== Nucleoside diphosphate kinase (ndk) in Mycolicibacterium smegmatis ==

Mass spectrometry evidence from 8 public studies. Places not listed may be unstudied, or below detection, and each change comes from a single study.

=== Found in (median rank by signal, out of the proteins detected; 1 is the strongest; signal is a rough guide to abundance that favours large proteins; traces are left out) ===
- cultured cells | rank 83 of 2800 (7 studies, 13 to 620)

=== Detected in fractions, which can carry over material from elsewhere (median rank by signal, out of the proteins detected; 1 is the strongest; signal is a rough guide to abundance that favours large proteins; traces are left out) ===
- cultured cells, ribosomes | rank 380 of 3100 (1 study)
- cultured cells, soluble fraction | rank 430 of 1600 (1 study)